== Protein GPR89, putative (PF3D7_1008500), Plasmodium falciparum [Q8IJV9] ==

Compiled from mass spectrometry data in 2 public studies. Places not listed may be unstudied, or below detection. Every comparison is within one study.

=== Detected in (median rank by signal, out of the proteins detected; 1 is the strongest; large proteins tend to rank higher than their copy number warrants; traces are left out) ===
* gametocytes: rank 1600 of 4700 (1 study)
* cultured cells: rank 1900 of 4200 (1 study)

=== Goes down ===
* Plasmodium falciparum gametocytes in cultured human red blood cells | GD1 knockout vs wild type, day 5 | 1.6-fold (n=5)

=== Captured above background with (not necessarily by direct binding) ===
* streptavidin pull-downs from Plasmodium falciparum 3D7 blood-stage parasites expressing 2xFKBP-PfVAP and FRB-miniTurbo | rapalog-induced miniTurbo recruitment to PfVAP vs no rapalog | 4.4-fold (n=3)